Title: Soluble proteome of Nitrospira moscoviensis grown on nitrite in a bioreactor [1-248 of 2480]

Nitrospira moscoviensis is a nitrite-oxidizing bacterium that gains energy by oxidizing nitrite to nitrate with the enzyme nitrite oxidoreductase and fixes CO2 through the reductive tricarboxylic acid cycle. Cells were grown under nitrite limitation in a continuously fed membrane bioreactor. Proteins were extracted from the biomass with detergent-containing buffer, digested with trypsin, and the peptides were separated into fractions at high pH before shotgun analysis.

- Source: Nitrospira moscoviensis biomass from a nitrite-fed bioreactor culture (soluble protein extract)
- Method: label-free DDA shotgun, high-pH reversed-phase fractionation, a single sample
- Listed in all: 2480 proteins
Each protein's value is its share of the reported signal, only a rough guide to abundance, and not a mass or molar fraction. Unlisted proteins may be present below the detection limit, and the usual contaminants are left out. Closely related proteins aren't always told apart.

1. groEL 60 kDa chaperonin [A0A0K2G9S5]; 10%
2. NITMOv2_3660 Plastocyanin-like domain-containing protein [A0A0K2GHG0]; 3.1%
3. NITMOv2_4475 Uncharacterized protein [A0A0K2GIZ3]; 2.9%
4. NITMOv2_1768 Uncharacterized protein [A0A0K2GB67]; 2.8%
5. NITMOv2_3624 Putative Nitrite oxidoreductase membrane subunit [A0A0K2GGE5]; 2.7%
6. groS 10 kDa chaperonin [A0A0K2GAU8]; 2.7%
7. glnA Glutamine synthetase [A0A0K2G9R8]; 2.5%
8. NITMOv2_4425 Alginate export domain-containing protein [A0A0K2GIM6]; 2.3%
9. NITMOv2_4538 Putative Nitrite oxidoreductase alpha subunit [A0A0K2GJY5]; 2.1%
10. cynS Cyanate hydratase [A0A0K2GAS4]; 2.1%
11. bcp3 Peroxiredoxin [A0A0K2GCR5]; 1.6%
12. NITMOv2_4476 Uncharacterized protein [A0A0K2GIT2]; 1.6%
13. NITMOv2_3640 Putative Nitrite oxidoreductase cytochrome c containing membrane subunit [A0A0K2GHE3]; 1.6%
14. tufB Elongation factor Tu [A0A0K2G9S8]; 1.4%
15. bcp2 Peroxiredoxin [A0A0K2GIB3]; 1.4%
16. hupB DNA-binding protein HU-beta [A0A0K2GIF8]; 1.1%
17. idh Isocitrate dehydrogenase (NADP(+)) [A0A0K2G8E9]; 1%
18. dnaK Chaperone protein DnaK [A0A0K2GDF1]; 0.9%
19. rpoC DNA-directed RNA polymerase subunit beta' [A0A0K2G9J9]; 0.75%
20. NITMOv2_3642 Putative dihem cytochrome c [A0A0K2GGR8]; 0.74%
21. rbpA Putative RNA-binding protein RbpA [A0A0K2GGK5]; 0.7%
22. NITMOv2_3655 Rhamnogalacturonan lyase domain-containing protein [A0A0K2GHF5]; 0.65%
23. rplJL Multifunctional fusion protein [A0A0K2G9H7]; 0.64%
24. rpoB DNA-directed RNA polymerase subunit beta [A0A0K2GAJ6]; 0.58%
25. atpD ATP synthase subunit beta [A0A0K2G7Z8]; 0.53%
26. acnA Aconitate hydratase [A0A0K2G845]; 0.46%
27. NITMOv2_0568 Uncharacterized protein [A0A0K2G824]; 0.46%
28. bfrB Bacterioferritin [A0A0K2G8K8]; 0.46%
29. NITMOv2_1591 DUF3209 domain-containing protein [A0A0K2GAP3]; 0.45%
30. NITMOv2_3641 Putative monohem cytochrome c [A0A0K2GGE8]; 0.45%
31. NITMOv2_3643 Cytochrome ubiquinol oxidase subunit I [A0A0K2GGF2]; 0.39%
32. glnB Nitrogen regulatory protein PII [A0A0K2G9Q0]; 0.38%
33. NITMOv2_1266 Uncharacterized protein [A0A0K2G9Z6]; 0.38%
34. NITMOv2_1775 CBS domain-containing protein [A0A0K2GB69]; 0.38%
35. atpA ATP synthase subunit alpha [A0A0K2G725]; 0.37%
36. aclA ATP citrate lyase alpha subunit [A0A0K2G940]; 0.34%
37. ppdK Pyruvate phosphate dikinase [A0A0K2GF53]; 0.34%
38. rpsA 30S ribosomal protein S1 [A0A0K2G782]; 0.3%
39. rpoA DNA-directed RNA polymerase subunit alpha [A0A0K2G9L2]; 0.29%
40. NITMOv2_4557 Orotate phosphoribosyltransferase (Modular protein) [A0A0K2GJ23]; 0.29%
41. NITMOv2_1342 Putative NHL repeat protein [A0A0K2G9Z7]; 0.28%
42. NITMOv2_4574 Uncharacterized protein [A0A0K2GK18]; 0.27%
43. forA Pyruvate:ferredoxin oxidoreductase alpha subunit [A0A0K2G835]; 0.27%
44. NITMOv2_3786 Putative dCTP deaminase [A0A0K2GHR9]; 0.26%
45. NITMOv2_0954 Uncharacterized protein [A0A0K2G8V4]; 0.26%
46. cspE DNA-binding transcriptional repressor [A0A0K2GBE9]; 0.26%
47. NITMOv2_0024 RND efflux system membrane fusion protein [A0A0K2G6A9]; 0.25%
48. NITMOv2_1273 ABC transporter ATP-binding protein NrtD [A0A0K2G9Q5]; 0.25%
49. fusA Elongation factor G [A0A0K2G9I2]; 0.23%
50. NITMOv2_4164 Putative Thiosulfate sulfurtransferase GlpE [A0A0K2GI61]; 0.23%
51. NITMOv2_2087 Putative Ferredoxin-NADP(+) reductase [A0A0K2GCC5]; 0.22%
52. folD Bifunctional protein FolD [A0A0K2G8C4]; 0.21%
53. NITMOv2_2298 LysM domain-containing protein [A0A0K2GCW8]; 0.21%
54. aclB ATP-citrate lyase beta subunit [A0A0K2G827]; 0.21%
55. rbr Rubrerythrin [A0A0K2GF07]; 0.2%
56. pnp Polyribonucleotide nucleotidyltransferase [A0A0K2GJQ2]; 0.2%
57. NITMOv2_4492 EfeO-type cupredoxin-like domain-containing protein [A0A0K2GIV1]; 0.2%
58. iscS Cysteine desulfurase IscS [A0A0K2GIC1]; 0.19%
59. NITMOv2_0731 Putative Cytochrome c [A0A0K2G980]; 0.19%
60. prcB Proteasome subunit beta [A0A0K2GG69]; 0.19%
61. NITMOv2_0741 Putative dihem cytochrome c [A0A0K2G990]; 0.19%
62. porA Pyruvate:ferredoxin oxidoreductase alpha subunit [A0A0K2G8Q9]; 0.19%
63. NITMOv2_3694 Putative Tol-Pal system protein YbgF (Modular protein) [A0A0K2GGL8]; 0.19%
64. forD 2-oxoglutarate:ferredoxin oxidoreductase delta subunit [A0A0K2G932]; 0.18%
65. NITMOv2_0252 Uncharacterized protein [A0A0K2G6U1]; 0.18%
66. NITMOv2_2507 OmpA-like domain-containing protein [A0A0K2GD97]; 0.18%
67. NITMOv2_4591 Uncharacterized protein [A0A0K2GJ39]; 0.18%
68. rho Transcription termination factor Rho [A0A0K2G8R5]; 0.18%
69. NITMOv2_0018 Putative oxidoreductase [A0A0K2G7A5]; 0.17%
70. NITMOv2_1176 Lipoprotein [A0A0K2GAH5]; 0.17%
71. NITMOv2_3628 Uncharacterized protein [A0A0K2GGD6]; 0.17%
72. forC 2-oxoglutarate:ferredoxin oxidoreductase gamma subunit [A0A0K2G856]; 0.17%
73. rpsF 30S ribosomal protein S6 [A0A0K2G8Z5]; 0.17%
74. htrA Putative periplasmic serine endoprotease DegP-like [A0A0K2GGK4]; 0.16%
75. gcvH Glycine cleavage system H protein [A0A0K2GBJ0]; 0.16%
76. NITMOv2_3685 Putative Monoheme cytochrome c [A0A0K2GHH6]; 0.16%
77. NITMOv2_0449 DUF1579 domain-containing protein [A0A0K2G7H0]; 0.16%
78. NITMOv2_1179 HEAT repeat domain-containing protein [A0A0K2G9J4]; 0.15%
79. NITMOv2_0740 Putative nitrite oxidoreductase membrane subunit [A0A0K2G877]; 0.15%
80. NITMOv2_0584 Lipoprotein [A0A0K2G7W4]; 0.15%
81. yfhL Putative ferredoxin-like protein YfhL [A0A0K2GJ12]; 0.15%
82. NITMOv2_4495 HEAT repeat domain-containing protein [A0A0K2GJ17]; 0.15%
83. ccA1 Cytochrome c peroxidase [A0A0K2G8U7]; 0.15%
84. tig Trigger factor [A0A0K2G6S9]; 0.15%
85. sucC Succinate--CoA ligase [A0A0K2G945]; 0.15%
86. fbaB Fructose-bisphosphate aldolase class I [A0A0K2GFX6]; 0.14%
87. forB 2-oxoacid:ferredoxin oxidoreductase beta subunit [A0A0K2G8D4]; 0.14%
88. erpA Iron-sulfur cluster insertion protein ErpA 2 [A0A0K2GHP6]; 0.14%
89. mrp Iron-sulfur cluster carrier protein [A0A0K2GD16]; 0.14%
90. bfrA Bacterioferritin [A0A0K2G9N6]; 0.14%
91. NITMOv2_1765 Probable Fe(2+)-trafficking protein [A0A0K2GB59]; 0.14%
92. sucD Succinate--CoA ligase [A0A0K2G850]; 0.14%
93. Tktl Transketolase [A0A0K2GG43]; 0.13%
94. lpd Dihydrolipoyl dehydrogenase [A0A0K2GBB3]; 0.13%
95. dnaN Beta sliding clamp [A0A0K2G663]; 0.13%
96. clpC Negative regulator of genetic competence ClpC/MecB [A0A0K2GD33]; 0.13%
97. NITMOv2_0201 AsmA domain-containing protein [A0A0K2G6P0]; 0.13%
98. NITMOv2_1283 CBS domain-containing protein [A0A0K2G9R5]; 0.13%
99. NITMOv2_1640 Putative NiFe hydrogenase large subunit [A0A088NAA0]; 0.13%
100. NITMOv2_1830 Putative Vitamin B12 transporter BtuB [A0A0K2GBC1]; 0.13%
101. NITMOv2_0172 Signal transduction response regulator receiver domain [A0A0K2G7M4]; 0.13%
102. forE 2-oxoglutarate:ferredoxin oxidoreductase epsilon subunit [A0A0K2G817]; 0.13%
103. nusA Transcription termination/antitermination protein NusA [A0A0K2GIS2]; 0.13%
104. ilvC Ketol-acid reductoisomerase (NADP(+)) [A0A0K2G8M2]; 0.13%
105. purH Bifunctional purine biosynthesis protein PurH [A0A0K2GBZ2]; 0.13%
106. NITMOv2_3620 Uncharacterized protein [A0A0K2GHC3]; 0.13%
107. rpsB 30S ribosomal protein S2 [A0A0K2GB56]; 0.12%
108. tolB Protein TolB [A0A0K2GGW8]; 0.12%
109. trxA Thioredoxin [A0A0K2GBA9]; 0.12%
110. NITMOv2_0447 Exo-alpha-sialidase [A0A0K2G7E8]; 0.12%
111. NITMOv2_2239 Putative Regulator protein AsnC family [A0A0K2GCH1]; 0.12%
112. porB Pyruvate:ferredoxin oxidoreductase beta subunit [A0A0K2G8G1]; 0.12%
113. clpB Chaperone protein ClpB [A0A0K2GCG7]; 0.12%
114. NMRAL NmrA-like family domain-containing protein 1 [A0A0K2GHQ7]; 0.12%
115. NITMOv2_4428 Uncharacterized protein [A0A0K2GIL4]; 0.12%
116. porC Pyruvate:ferredoxin oxidoreductase gamma subunit [A0A0K2G9G6]; 0.12%
117. metK S-adenosylmethionine synthase [A0A0K2G880]; 0.12%
118. NITMOv2_3178 Lipoprotein [A0A0K2GG27]; 0.12%
119. nusG Transcription termination/antitermination protein NusG [A0A0K2G9J3]; 0.12%
120. recA Protein RecA [A0A0K2GE94]; 0.12%
121. frr Ribosome-recycling factor [A0A0K2GB51]; 0.12%
122. NITMOv2_3819 Putative Universal stress protein UspA [A0A0K2GH77]; 0.11%
123. rbpF Putative RNA-binding protein RbpF [A0A0K2GHG7]; 0.11%
124. NITMOv2_3003 Nitrogen regulatory protein P-II [A0A0K2GEN6]; 0.11%
125. cbiA Cobyrinate a c-diamide synthase [A0A0K2GBA6]; 0.11%
126. NITMOv2_1899 Lipoprotein [A0A0K2GBS1]; 0.11%
127. atpF ATP synthase subunit b [A0A0K2GI75]; 0.11%
128. czcA Cation efflux system protein CzcA [A0A0K2GDU9]; 0.11%
129. NITMOv2_4500 HEAT repeat domain-containing protein [A0A0K2GJ22]; 0.11%
130. infB Translation initiation factor IF-2 [A0A0K2GJQ7]; 0.11%
131. NITMOv2_0739 Putative Cytochrome c [A0A0K2G8B3]; 0.11%
132. apgM Putative 2 3-bisphosphoglycerate-independent phosphoglycerate mutase [A0A0K2GIS0]; 0.11%
133. prcA Proteasome subunit alpha [A0A0K2GH61]; 0.11%
134. serA D-3-phosphoglycerate dehydrogenase [A0A0K2GHQ9]; 0.11%
135. NITMOv2_0734 Putative Quinol-cytochrome c reductase FeS subunit modulated with PRC-barrel (Modular protein) [A0A0K2G8A8]; 0.11%
136. accC Acetyl-CoA carboxylase biotin carboxylase subunit [A0A0K2GCB2]; 0.1%
137. NITMOv2_3738 DUF1015 domain-containing protein [A0A0K2GH05]; 0.1%
138. cld2 Chlorite dismutase [A0A0K2GDB5]; 0.1%
139. NITMOv2_0118 Putative Tn7-like transposition protein C [A0A0K2G6J0]; 0.1%
140. NITMOv2_0928 YokE-like PH domain-containing protein [A0A0K2G9U2]; 0.1%
141. NITMOv2_0033 Appr-1-p processing enzyme family protein [A0A0K2G7B8]; 0.1%
142. eno Enolase [A0A0K2GFS9]; 0.1%
143. sgaA Serine-glyoxylate transaminase [A0A0K2GGS4]; 0.1%
144. NITMOv2_0163 Putative NADH-quinone oxidoreductase subunit G [A0A0K2G6N0]; 0.1%
145. gyrB DNA gyrase subunit B [A0A0K2G792]; 0.099%
146. iscU Iron-sulfur cluster assembly scaffold protein IscU [A0A0K2GID4]; 0.099%
147. rplD 50S ribosomal protein L4 [A0A0K2G9L7]; 0.098%
148. NITMOv2_1735 CBS domain-containing protein [A0A0K2GB32]; 0.098%
149. cobT Nicotinate-nucleotide--dimethylbenzimidazole phosphoribosyltransferase [A0A0K2GBR3]; 0.098%
150. NITMOv2_4012 Lipoprotein [A0A0K2GHH9]; 0.097%
151. dksA DnaK suppressor protein (Modular protein) [A0A0K2G9N8]; 0.097%
152. NITMOv2_0519 Uncharacterized protein [A0A0K2G7Q4]; 0.097%
153. tyrS Tyrosine--tRNA ligase [A0A0K2GCB0]; 0.096%
154. bcp Peroxiredoxin [A0A0K2GAH9]; 0.094%
155. ilvI Acetolactate synthase [A0A0K2G8J7]; 0.094%
156. lon Lon protease [A0A0K2GGH6]; 0.093%
157. NITMOv2_1414 Dienelactone hydrolase-like enzyme [A0A0K2GA41]; 0.093%
158. NITMOv2_2235 Uncharacterized protein [A0A0K2GCG4]; 0.092%
159. NITMOv2_3763 Periplasmic heavy metal sensor [A0A0K2GH25]; 0.09%
160. NITMOv2_0027 Nitroreductase [A0A0K2G684]; 0.09%
161. rpsS 30S ribosomal protein S19 [A0A0K2G9L0]; 0.09%
162. NITMOv2_0733 Putative Monoheme cytochrome c [A0A0K2G8I5]; 0.09%
163. NITMOv2_0375 Protein QmcA [A0A0K2G754]; 0.089%
164. gyrA DNA gyrase subunit A [A0A0K2G694]; 0.089%
165. NITMOv2_0340 Light-independent protochlorophyllide reductase subunit B-like C-terminal domain-containing protein [A0A0K2G743]; 0.088%
166. NITMOv2_0279 DUF4398 domain-containing protein [A0A0K2G6Y9]; 0.088%
167. adk Adenylate kinase [A0A0K2G9N7]; 0.088%
168. purE N5-carboxyaminoimidazole ribonucleotide mutase [A0A0K2GI72]; 0.088%
169. tldD Putative peptidase [A0A0K2GAC9]; 0.087%
170. NITMOv2_0173 Histidine kinase [A0A0K2G6N9]; 0.087%
171. NITMOv2_0848 Uncharacterized protein [A0A0K2G8J3]; 0.087%
172. NITMOv2_4038 Response regulator LuxR family [A0A0K2GIJ7]; 0.086%
173. rng Ribonuclease G [A0A0K2G8M1]; 0.086%
174. NITMOv2_2388 DUF3386 family protein [A0A0K2GCX5]; 0.085%
175. rpsD 30S ribosomal protein S4 [A0A0K2G9P3]; 0.085%
176. devR Transcriptional regulatory protein DevR (DosR) [A0A0K2G7Q0]; 0.085%
177. NITMOv2_2615 Putative Heavy metal efflux system membrane fusion protein [A0A0K2GDK0]; 0.084%
178. rplY 50S ribosomal protein L25 [A0A0K2G7Z5]; 0.084%
179. clpP ATP-dependent Clp protease proteolytic subunit [A0A0K2G6Z7]; 0.084%
180. fabI Enoyl-[acyl-carrier-protein] reductase [A0A0K2G6S1]; 0.083%
181. NITMOv2_0348 Probable transcriptional regulatory protein NITMOv2_0348 [A0A0K2G732]; 0.083%
182. NITMOv2_0025 Multidrug efflux system protein [A0A0K2G6J6]; 0.083%
183. ppiB Peptidyl-prolyl cis-trans isomerase [A0A0K2GAE0]; 0.082%
184. ahcY Adenosylhomocysteinase [A0A0K2G8F8]; 0.082%
185. NITMOv2_1100 Uncharacterized protein [A0A0K2G985]; 0.081%
186. mreB Cell wall structural complex MreBCD actin-like component MreB [A0A0K2G8L5]; 0.081%
187. porE Pyruvate:ferredoxin oxidoreductase epsilon subunit [A0A0K2G8E5]; 0.081%
188. NITMOv2_3693 Putative Tol-Pal system protein YbgF [A0A0K2GGJ8]; 0.081%
189. NITMOv2_1173 Uncharacterized protein [A0A0K2G9R6]; 0.08%
190. NITMOv2_3787 Putative helicase [A0A0K2GGT4]; 0.08%
191. NITMOv2_0430 GYD family protein [A0A0K2G7B1]; 0.079%
192. NITMOv2_1336 Uncharacterized protein [A0A0K2GA63]; 0.078%
193. gapA Glyceraldehyde-3-phosphate dehydrogenase [A0A0K2G8Y1]; 0.078%
194. NITMOv2_0363 Uncharacterized protein [A0A0K2G7F4]; 0.077%
195. ilvD Dihydroxy-acid dehydratase [A0A0K2GGT9]; 0.077%
196. efp Elongation factor P [A0A0K2GC09]; 0.076%
197. secA Protein translocase subunit SecA [A0A0K2G7Q5]; 0.075%
198. hppA K(+)-insensitive pyrophosphate-energized proton pump [A0A0K2GGC2]; 0.075%
199. alaS Alanine--tRNA ligase [A0A0K2GD80]; 0.074%
200. rpoD RNA polymerase sigma factor SigA [A0A0K2G9K6]; 0.074%
201. grxD Glutaredoxin [A0A0K2GHQ0]; 0.074%
202. NITMOv2_3597 Sulfurtransferase [A0A0K2GGM9]; 0.074%
203. NITMOv2_3625 Uncharacterized protein [A0A0K2GHC7]; 0.073%
204. glnD Bifunctional uridylyltransferase/uridylyl-removing enzyme [A0A0K2GAR8]; 0.072%
205. rpsM 30S ribosomal protein S13 [A0A0K2G9N0]; 0.072%
206. aroF Phospho-2-dehydro-3-deoxyheptonate aldolase [A0A0K2G860]; 0.072%
207. NITMOv2_2241 Putative Carboxymethylenebutenolidase [A0A0K2GDG4]; 0.072%
208. NITMOv2_3627 Uncharacterized protein [A0A0K2GGQ6]; 0.072%
209. NITMOv2_3177 Penicillin-binding protein activator LpoB [A0A0K2GF46]; 0.072%
210. NITMOv2_3818 Transcriptional regulator MarR family [A0A0K2GGW6]; 0.071%
211. rplM 50S ribosomal protein L13 [A0A0K2GC42]; 0.071%
212. ntrX Nitrogen assimilation regulatory protein NtrX [A0A0K2G9K9]; 0.071%
213. rpsQ 30S ribosomal protein S17 [A0A0K2G9L5]; 0.071%
214. NITMOv2_0569 histidine kinase [A0A0K2G7U8]; 0.071%
215. cbiC Cobalt-precorrin-8X methylmutase [A0A0K2GAX8]; 0.07%
216. cysK Cysteine synthase A O-acetylserine sulfhydrolase A subunit [A0A0K2GDY0]; 0.07%
217. gltB Glutamate synthase large subunit [A0A0K2GHL8]; 0.07%
218. rpsE 30S ribosomal protein S5 [A0A0K2G9K2]; 0.069%
219. rpsG 30S ribosomal protein S7 [A0A0K2G9L3]; 0.069%
220. NITMOv2_1175 ABC-type transport system ATPase component [A0A0K2G9F7]; 0.069%
221. NITMOv2_3370 UDP-glucose/GDP-mannose dehydrogenase family protein [A0A0K2GGL3]; 0.068%
222. sdhA Succinate dehydrogenase/fumarate reductase flavoprotein subunit [A0A0K2G833]; 0.067%
223. NITMOv2_1739 2Fe-2S Ferredoxin [A0A0K2GBB0]; 0.067%
224. rpoZ DNA-directed RNA polymerase subunit omega [A0A0K2GC18]; 0.067%
225. NITMOv2_1447 Putative Response regulator with HD domain [A0A0K2GAG8]; 0.067%
226. leuB 3-isopropylmalate dehydrogenase [A0A0K2G8M7]; 0.067%
227. glyS Glycine--tRNA ligase beta subunit [A0A0K2GG37]; 0.067%
228. NITMOv2_4302 Putative Deoxyhypusine synthase [A0A0K2GII3]; 0.066%
229. ttgC RND efflux system outer membrane factor lipoprotein [A0A0K2G6B8]; 0.066%
230. NITMOv2_1745 Putative Precorrin-2 dehydrogenase [A0A0K2GB39]; 0.066%
231. valS Valine--tRNA ligase [A0A0K2GDE5]; 0.066%
232. NITMOv2_1281 Putative octaheme cytochrome c [A0A0K2GA08]; 0.066%
233. NITMOv2_0306 Outer membrane protein beta-barrel domain-containing protein [A0A0K2G798]; 0.065%
234. porD Pyruvate:ferredoxin oxidoreductase delta subunit (PorD) [A0A0K2G8I3]; 0.065%
235. NITMOv2_0633 Putative Cell division protein DivIVA [A0A0K2G888]; 0.064%
236. rplS 50S ribosomal protein L19 [A0A0K2GG95]; 0.064%
237. NITMOv2_1319 Metallo-beta-lactamase domain-containing protein [A0A0K2GAX6]; 0.064%
238. tsf Elongation factor Ts [A0A0K2GC36]; 0.064%
239. rplC 50S ribosomal protein L3 [A0A0K2G9U3]; 0.063%
240. NITMOv2_1069 Peptidase M48 domain-containing protein [A0A0K2G986]; 0.063%
241. dapL Aminotransferase [A0A0K2G7A0]; 0.063%
242. osmC Osmotically inducible stress-inducible membrane protein [A0A0K2GCW1]; 0.063%
243. gpmA 2 3-bisphosphoglycerate-dependent phosphoglycerate mutase [A0A0K2G771]; 0.063%
244. NITMOv2_0132 Sulfatase-modifying factor enzyme-like domain-containing protein [A0A0K2G7I8]; 0.062%
245. thrC Threonine synthase [A0A0K2GD70]; 0.062%
246. NITMOv2_3687 Cytoskeleton protein RodZ-like C-terminal domain-containing protein [A0A0K2GGV8]; 0.062%
247. rpsH 30S ribosomal protein S8 [A0A0K2G9M0]; 0.062%
248. leuA 2-isopropylmalate synthase [A0A0K2G8K3]; 0.061%

Apart from the chaperonins GroEL and GroES, the most intense proteins include several nitrite oxidoreductase subunits and associated cytochromes, reflecting nitrite oxidation as the energy source under these growth conditions. Enzymes of the reductive TCA cycle, such as isocitrate dehydrogenase, aconitase, ATP citrate lyase and pyruvate:ferredoxin oxidoreductase, also rank high. Nitrite oxidoreductase is anchored to the membrane, so its presence here shows that this detergent extract is not free of membrane-associated proteins.